Translation initiation factor IF-3 (infC) in Clostridioides difficile

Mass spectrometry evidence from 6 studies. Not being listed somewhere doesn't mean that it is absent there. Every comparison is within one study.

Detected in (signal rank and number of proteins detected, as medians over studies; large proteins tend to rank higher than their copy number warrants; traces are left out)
- cultured cells (Clostridioides difficile with Agathobacter rectalis) — no. 160 of 1700 (1 study)
- cultured cells — no. 210 of 1600 (3 studies, 160 to 260)
- spores — no. 630 of 1100 (1 study)

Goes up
- co-culture with Bifidobacterium longum (separated by transwell membrane, 10 h) vs monoculture — Clostridioides difficile ATCC 9689 cells grown in RCM medium in a transwell bottom chamber — 2.1-fold (n=4)
- co-culture with Agathobacter rectalis vs mono-culture — Clostridioides difficile 630 grown anaerobically in mGAM medium — 1.8-fold (n=4)
- spores vs vegetative cells — spores of Clostridioides difficile 630 vs vegetative cells of Clostridioides difficile 630 grown in culture — 2.2-fold (n=3)